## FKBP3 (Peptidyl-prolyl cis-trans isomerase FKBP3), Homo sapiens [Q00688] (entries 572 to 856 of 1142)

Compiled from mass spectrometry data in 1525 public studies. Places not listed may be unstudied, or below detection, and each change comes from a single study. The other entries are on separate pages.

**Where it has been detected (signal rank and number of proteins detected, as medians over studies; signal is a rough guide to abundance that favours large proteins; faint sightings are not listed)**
epidermal keratinocytes: no. 730 of 2600 (2 studies, 670 to 790)
monocyte-derived mature dendritic cells (Homo sapiens with Human alphaherpesvirus 1): no. 900 of 3900 (1 study)
organotypic epidermis: no. 1200 of 6700 (1 study)
AML blasts: no. 1100 of 5800 (2 studies, 890 to 1300)
monocyte-derived mature dendritic cells (Homo sapiens with Human alphaherpesvirus 2): no. 900 of 3900 (1 study)
LS174T cells: no. 1000 of 4700 (2 studies, 830 to 1200)
exocrine pancreas parenchyma: no. 720 of 2500 (1 study)
mature monocyte-derived dendritic cells (Homo sapiens with human herpesvirus 2): no. 910 of 3800 (1 study)
hepatocyte-like cells: no. 840 of 3300 (1 study)
SK-MEL-28 cells: no. 1200 of 7000 (2 studies, 1200 to 1300)
neural retina: no. 420 of 810 (1 study)
RT-112 cells: no. 750 of 2600 (2 studies, 330 to 1200)
HEL92.1.7 cells: no. 1100 of 5800 (1 study)
colorectal adenoma: no. 1100 of 5200 (2 studies, 890 to 1200)
internal thoracic artery endothelial cells: no. 810 of 3000 (1 study)
iPSC-derived endothelial cells: no. 1200 of 6700 (1 study)
B-ALL cells: no. 630 of 1800 (1 study)
QBI-293 cells: no. 1200 of 7000 (1 study)
endothelial cells: no. 980 of 4300 (1 study)
induced hepatocytes: no. 1100 of 5900 (1 study)
interventricular septum: no. 1100 of 5400 (1 study)
NUGC-4 cells: no. 720 of 2300 (1 study)
KYSE-270 cells: no. 1400 of 8300 (1 study)
colon goblet cells: no. 1200 of 6800 (1 study)
urothelial tumoroids: no. 920 of 3800 (1 study)
HFFF-TERT fibroblasts (Homo sapiens with Vaccinia virus): no. 1300 of 6900 (2 studies, 1100 to 1400)
HPAC cells: no. 740 of 2400 (3 studies, 370 to 860)
U251 cells: no. 1100 of 5400 (3 studies, 1100 to 1600)
skin tumor: no. 1200 of 6500 (1 study)
HFE cells: no. 620 of 1700 (1 study)
iPSC-derived macrophages: no. 1000 of 4500 (4 studies, 830 to 1100)
trophectoderm stem cells: no. 830 of 3000 (1 study)
iPSC-derived retinal pigment epithelium: no. 1300 of 7600 (1 study)
glomeruli: no. 950 of 3800 (2 studies, 880 to 1000)
451Lu cells: no. 960 of 4000 (1 study)
SNU-387 cells: no. 1200 of 6300 (2 studies, 570 to 1900)
ReN-derived astrocytes: no. 740 of 2300 (1 study)
differentiated neural progenitor cells: no. 1200 of 5900 (1 study)
gingival fibroblasts (Homo sapiens with Human alphaherpesvirus 1): no. 1100 of 5200 (1 study)
adrenal gland: no. 1200 of 6300 (3 studies, 1200 to 1300)
brown adipocytes: no. 850 of 3100 (1 study)
paraganglioma: no. 910 of 3500 (1 study)
QH cells: no. 920 of 3500 (1 study)
BPH1 cells: no. 610 of 1600 (1 study)
colorectal tumor: no. 990 of 4000 (5 studies, 660 to 3100)
PEO1 cells: no. 1200 of 6300 (1 study)
D283 Med cells: no. 1500 of 9600 (1 study)
Tig120 fibroblasts: no. 920 of 3500 (1 study)
NCI-H1568 cells: no. 1300 of 7200 (1 study)
adipose-derived stem cells: no. 880 of 3100 (1 study)
skin-derived mast cells: no. 1000 of 4100 (1 study)
MM.1S cells: no. 1200 of 5600 (8 studies, middle half 860 to 1400)
fibroblasts (Homo sapiens with human cytomegalovirus): no. 1300 of 6600 (1 study)
PL-21 cells: no. 1200 of 5700 (1 study)
colon mucosa: no. 980 of 3700 (4 studies, 800 to 1500)
HEK293T cells (Homo sapiens with Human immunodeficiency virus 1): no. 480 of 890 (1 study)
ileum: no. 950 of 3500 (1 study)
thoracic aorta: no. 1300 of 6800 (1 study)
monocytes: no. 860 of 2900 (4 studies, 540 to 1800)
lymphoblastoid cells: no. 970 of 3600 (2 studies, 860 to 1100)
786-O cells: no. 750 of 2200 (1 study)
breast cell lines: no. 780 of 2300 (1 study)
HEK293A cells: no. 1100 of 4400 (1 study)
SGBS preadipocytes: no. 830 of 2600 (1 study)
hTERT-BJ-5ta fibroblasts: no. 780 of 2300 (1 study)
A431/CCKBR cells: no. 960 of 3500 (1 study)
ECRF24 cells: no. 940 of 3300 (1 study)
LM2 cells: no. 1400 of 7400 (1 study)
premotor cortex: no. 990 of 3700 (1 study)
RH36 cells: no. 1100 of 4300 (1 study)
HFFF2 cells: no. 1300 of 6700 (1 study)
hepatic stellate cells: no. 1300 of 6400 (1 study)
WPMY-1 cells: no. 910 of 3100 (1 study)
HFF-1 cells (Homo sapiens with Human betaherpesvirus 5): no. 1200 of 5100 (1 study)
SKM-1 cells: no. 1300 of 6000 (1 study)
neuroblastoma cells: no. 660 of 1600 (3 studies, 130 to 880)
blood platelets: no. 840 of 2600 (4 studies, 670 to 1100)
esophageal epithelium: no. 830 of 2500 (1 study)
anterior lens capsule: no. 1200 of 5500 (1 study)
KBM-7 cells: no. 1500 of 7500 (1 study)
skeletal muscle organoids: no. 510 of 920 (1 study)
MKN45 cells: no. 830 of 2400 (1 study)
kidney cortex: no. 1200 of 4600 (2 studies, 1000 to 1300)
HSB-2 cells: no. 980 of 3300 (1 study)
MRC-5 cells (Homo sapiens with Simian adenovirus Y25 with Severe acute respiratory syndrome coronavirus 2): no. 1300 of 5900 (1 study)
thyroid: no. 740 of 1900 (2 studies, 600 to 890)
LN-229 cells: no. 760 of 2000 (2 studies, 290 to 1200)
right atrial appendage: no. 1100 of 3900 (1 study)
adipocytes: no. 1000 of 3700 (2 studies, 960 to 1100)
coronary artery: no. 520 of 880 (1 study)
skin: no. 1000 of 3400 (10 studies, middle half 870 to 1200)
infrarenal aorta: no. 840 of 2300 (1 study)
monocyte-derived macrophages: no. 1100 of 4300 (9 studies, middle half 910 to 1400)
ovary: no. 1000 of 3600 (2 studies, 1000 to 1100)
endometrial stromal cells: no. 620 of 1300 (1 study)
diffuse intrinsic pontine glioma cells: no. 890 of 2600 (1 study)
outer annulus fibrosus: no. 680 of 1500 (1 study)
cortical neurons: no. 810 of 2200 (1 study)
umbilical cord blood: no. 820 of 2200 (1 study)
HFFF2 cells (Homo sapiens with Human betaherpesvirus 5): no. 1400 of 6800 (1 study)
heart left ventricle: no. 980 of 3100 (5 studies, 620 to 1400)
tear fluid and conjunctival cells: no. 580 of 1100 (1 study)
hepatocyte spheroids: no. 1000 of 3200 (3 studies, 880 to 1000)
CuFi-5 cells: no. 1100 of 3700 (1 study)
placenta: no. 690 of 1500 (2 studies, 410 to 970)
OE19 cells: no. 1000 of 3200 (1 study)
3D bone model: no. 1000 of 3300 (1 study)
lymph node: no. 800 of 2000 (1 study)
cervical squamous cell carcinoma cells: no. 1400 of 6300 (1 study)
sensorimotor cortex: no. 1000 of 3200 (1 study)
middle temporal gyrus: no. 1000 of 3200 (1 study)
meningioma: no. 720 of 1600 (2 studies, 680 to 770)
NCI-H1650 cells: no. 1000 of 3300 (1 study)
AsPC-1 cells: no. 1100 of 4000 (3 studies, 1100 to 1500)
OE33 cells: no. 1200 of 4600 (2 studies, 1000 to 1400)
Caki-1 cells: no. 960 of 2800 (2 studies, 770 to 1200)
HEK293T cells (Homo sapiens with Human immunodeficiency virus 2): no. 520 of 820 (1 study)
lymph node perfusate: no. 700 of 1500 (1 study)
blood neutrophils: no. 1100 of 3900 (8 studies, middle half 990 to 1300)
KMS-34 cells: no. 1300 of 4700 (1 study)
Hs 766T cells: no. 900 of 2400 (2 studies, 840 to 960)
differentiated SH-SY5Y cells: no. 670 of 1300 (1 study)
bone marrow: no. 1100 of 3800 (2 studies, 900 to 1400)
aortic valve: no. 1200 of 3800 (1 study)
ascending colon: no. 890 of 2300 (1 study)
SCC13 cells: no. 1200 of 4400 (1 study)
143B cells: no. 1300 of 4500 (1 study)
motor cortex: no. 1000 of 3000 (1 study)
neutrophils: no. 1000 of 2900 (5 studies, 300 to 2300)
tonsil: no. 1300 of 5000 (1 study)
Patu-T cells: no. 1000 of 2800 (1 study)
HL-60 cells: no. 1300 of 4600 (6 studies, 550 to 1700)
THP-1 cells (Homo sapiens with Mycobacterium marinum): no. 1100 of 3100 (1 study)
parietal cortex: no. 1200 of 3700 (1 study)
pancreatic tumor epithelium: no. 1100 of 3200 (1 study)
urothelial tumor cells: no. 1200 of 3700 (1 study)
skull bone marrow: no. 1300 of 4300 (1 study)
dental pulp: no. 570 of 870 (1 study)
kidney tubules: no. 1400 of 5000 (1 study)
mammary epithelial and breast cancer cell lines: no. 1300 of 4300 (1 study)
brain: no. 1400 of 4900 (4 studies, 460 to 1800)
MAST109 cells: no. 1800 of 8700 (1 study)
1BR3-hTERT cells: no. 1700 of 7400 (1 study)
cerebellum: no. 1200 of 3700 (5 studies, 960 to 2300)
SK-N-SH cells (Homo sapiens with West Nile virus): no. 1100 of 3200 (1 study)
mitral valve: no. 1100 of 3000 (1 study)
temporal lobe: no. 1200 of 3800 (1 study)
SK-N-SH cells (Homo sapiens with Japanese encephalitis virus): no. 1100 of 3200 (1 study)
HCA2 fibroblasts: no. 880 of 2000 (1 study)
left ventricle myocardium: no. 830 of 1700 (2 studies, 520 to 1100)
retinal pigment epithelium: no. 1700 of 7100 (1 study)
synovial membrane: no. 1700 of 7000 (1 study)
peripheral blood AML blasts: no. 1500 of 5500 (1 study)
amnion: no. 920 of 2100 (1 study)
C-33 A cells: no. 740 of 1400 (1 study)
bone marrow leukemic blasts: no. 940 of 2200 (1 study)
MelJuSo cells: no. 1400 of 5000 (2 studies, 820 to 2000)
mature scar: no. 760 of 1400 (1 study)
MO3.13 cells: no. 900 of 2000 (3 studies, 220 to 1300)
heart: no. 1100 of 2800 (5 studies, 670 to 1100)
cultured breast cell line: no. 1700 of 6900 (1 study)
substantia nigra: no. 1500 of 5000 (2 studies, 1400 to 1500)
HFFF-TERT fibroblasts (Homo sapiens with Human betaherpesvirus 5): no. 1700 of 7000 (2 studies, 1200 to 2300)
valve interstitial cells: no. 1800 of 7600 (1 study)
dermal interstitial fluid: no. 750 of 1300 (1 study)
intestine: no. 1000 of 2400 (2 studies, 550 to 1500)
gingival crevicular fluid (Homo sapiens with microbial community): no. 1000 of 2500 (1 study)
saliva: no. 720 of 1200 (1 study)
pancreatic tumor stroma: no. 920 of 1900 (1 study)
SK-N-SH cells: no. 1200 of 3300 (1 study)
high-grade glioma: no. 1400 of 4600 (1 study)
bile duct: no. 1400 of 4600 (1 study)
peripheral blood mononuclear cells: no. 1700 of 5900 (5 studies, 540 to 1900)
myocardium: no. 1100 of 2800 (1 study)
Huh-7 Lunet cells: no. 1100 of 2700 (1 study)
PLB-985 cells: no. 1700 of 5900 (1 study)
pancreatic stroma: no. 970 of 2000 (1 study)
A-498 cells: no. 1600 of 5300 (2 studies, 1000 to 2200)
surgical drain fluid: no. 900 of 1700 (1 study)
KCNR cells: no. 2100 of 8700 (1 study)
1411H cells: no. 1000 of 2100 (1 study)
Hs 578T cells: no. 1700 of 5800 (1 study)
air-liquid interface bronchial epithelial cultures (Homo sapiens with Rhinovirus C): no. 970 of 1900 (1 study)
pelvis bone marrow: no. 1600 of 5500 (1 study)
drain fluid: no. 860 of 1500 (1 study)
triple-negative breast cancer cells: no. 1100 of 2300 (1 study)
SUIT-2.028 cells: no. 930 of 1700 (1 study)
acute myeloid leukemia cells: no. 1500 of 4300 (1 study)
tear fluid: no. 1200 of 2700 (6 studies, 980 to 1600)
Mast97 cells: no. 2100 of 8700 (1 study)
jejunal enteroids: no. 1800 of 6700 (1 study)
fibroblastic foci: no. 1000 of 2000 (2 studies, 650 to 1400)
prostate: no. 1100 of 2500 (3 studies, 800 to 1200)
jejunal enterocytes: no. 1800 of 6200 (1 study)
macrophages: no. 1400 of 3900 (1 study)
fibroblasts (Homo sapiens with Murine respirovirus): no. 2000 of 7300 (1 study)
kidney: no. 1300 of 3100 (8 studies, middle half 980 to 1600)
transplanted colon organoids: no. 1600 of 4700 (1 study)
mammary xenograft tumor (Homo sapiens with Mus musculus): no. 2100 of 8100 (1 study)
nasal epithelium ALI culture: no. 1500 of 4300 (1 study)
OMM2.3 cells: no. 1400 of 3300 (1 study)
cerebellar cortex: no. 910 of 1500 (1 study)
intrahepatic cholangiocarcinoma cell lines: no. 1200 of 2700 (1 study)
nasal epithelium ALI culture (Homo sapiens with Severe acute respiratory syndrome coronavirus 2): no. 1600 of 4300 (1 study)
jejunal mucosa: no. 1900 of 6400 (1 study)
H292 cells: no. 980 of 1700 (1 study)
lung alveoli: no. 980 of 1700 (1 study)
pleura: no. 1800 of 5500 (1 study)
femoral artery: no. 1400 of 3600 (1 study)
WI-38 cells: no. 1200 of 2500 (1 study)
colon submucosa/wall: no. 1300 of 3000 (1 study)
stratum corneum: no. 1400 of 3500 (1 study)
left atrial appendage: no. 1100 of 2200 (1 study)
ocular surface: no. 970 of 1600 (1 study)
anus: no. 1200 of 2600 (1 study)
circulating osteoprogenitor cells: no. 1300 of 2900 (1 study)
urinary bladder: no. 1700 of 4600 (1 study)
HCCLM3 cells: no. 1900 of 5800 (1 study)
kidney tubulointerstitium: no. 2000 of 6800 (1 study)
meninges: no. 1300 of 2800 (2 studies, 1200 to 1400)
craniopharyngioma: no. 1500 of 3600 (1 study)
gingiva: no. 940 of 1400 (1 study)
vertebra: no. 1900 of 5700 (1 study)
pelvis: no. 1900 of 5400 (1 study)
glomerulus: no. 1100 of 1900 (3 studies, 670 to 1300)
medulla oblongata: no. 1400 of 2900 (1 study)
CHME3 cells: no. 1600 of 3800 (1 study)
N/TERT-1 keratinocytes: no. 2100 of 6900 (1 study)
fibroblasts (Homo sapiens with Human betaherpesvirus 5): no. 2100 of 6900 (1 study)
visceral adipose tissue: no. 1200 of 2300 (3 studies, 740 to 1200)
nasal mucosa: no. 1600 of 4000 (1 study)
skull: no. 1700 of 4200 (2 studies, 1600 to 1800)
iris: no. 1400 of 2800 (1 study)
distal colon: no. 1000 of 1600 (1 study)
trigeminal ganglion: no. 1300 of 2300 (1 study)
glioblastoma primary cells: no. 1500 of 3200 (1 study)
perirhinal cortex: no. 1900 of 4900 (1 study)
sonicate fluid: no. 1400 of 2700 (1 study)
THP-1 macrophages (Homo sapiens with Vaccinia virus): no. 2300 of 7200 (1 study)
proximal colon: no. 1100 of 1600 (1 study)
C1R cells: no. 1300 of 2200 (1 study)
pancreatic stellate cells: no. 1400 of 2600 (2 studies, 310 to 2500)
placental villi: no. 1600 of 3200 (1 study)
renal proximal tubular epithelial cells (Homo sapiens with BK polyomavirus): no. 2400 of 7500 (1 study)
thrombus: no. 1400 of 2300 (1 study)
temporal cortex: no. 2000 of 4800 (2 studies, 1800 to 2100)
white matter: no. 1600 of 3100 (4 studies, 690 to 1800)
occipital cortex: no. 1800 of 3800 (1 study)
SF188 cells: no. 1500 of 2800 (1 study)
sputum: no. 1200 of 1800 (1 study)
GP2d cells: no. 2300 of 6200 (1 study)
honeycomb cyst airway: no. 1700 of 3500 (1 study)
adipose tissue mast cells: no. 1600 of 3000 (1 study)
myospheres: no. 1500 of 2500 (1 study)
renal proximal tubular epithelial cells: no. 2600 of 7500 (1 study)
monocyte-derived dendritic cells: no. 1400 of 2100 (1 study)
entorhinal cortex: no. 2100 of 4800 (1 study)
placenta barrier model: no. 2600 of 7000 (1 study)
monocytes (Homo sapiens with Zika virus): no. 1600 of 2800 (1 study)
Purkinje cells: no. 1800 of 3400 (1 study)
skeletal muscle myotubes: no. 1800 of 3400 (2 studies, 1500 to 2200)
tumor-associated macrophages: no. 2100 of 4700 (2 studies, 1800 to 2500)
placental villi (Homo sapiens with Zika virus): no. 1800 of 3200 (1 study)
olfactory bulb: no. 1800 of 3000 (2 studies, 1200 to 2300)
NCI-H929 cells: no. 2900 of 8500 (1 study)
urothelial cells (Homo sapiens with BK polyomavirus): no. 2800 of 7500 (1 study)
carotid atherosclerotic plaque: no. 1800 of 3000 (2 studies, 780 to 2800)
occipital artery: no. 2100 of 4200 (1 study)
vertebra bone marrow: no. 2400 of 5400 (1 study)
adrenal medulla: no. 1600 of 2400 (1 study)
skin mast cells: no. 1800 of 2900 (1 study)
urothelial cells: no. 2900 of 7500 (1 study)
sperm: no. 2400 of 5000 (4 studies, 1900 to 4000)
olfactory mucosa: no. 2000 of 3300 (1 study)
JJN-3 cells: no. 3200 of 8400 (1 study)
brainstem: no. 2400 of 4000 (1 study)
CA1 region of hippocampus: no. 2800 of 5300 (1 study)
B cells: no. 2600 of 4400 (2 studies, 590 to 4600)
blood: no. 2400 of 3400 (1 study)
MDA-MB-231-LM2 cells: no. 3000 of 5600 (1 study)
OCI-Ly1 cells: no. 3700 of 7900 (1 study)
temporal artery: no. 2800 of 4200 (1 study)
K029A cells: no. 3500 of 6600 (1 study)

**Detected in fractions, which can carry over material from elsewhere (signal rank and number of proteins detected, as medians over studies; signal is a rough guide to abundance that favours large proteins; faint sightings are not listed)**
HEK293F cells, sucrose cushion pellet: no. 58 of 2000 (1 study)
LS1034 cells, culture medium: no. 150 of 5700 (1 study)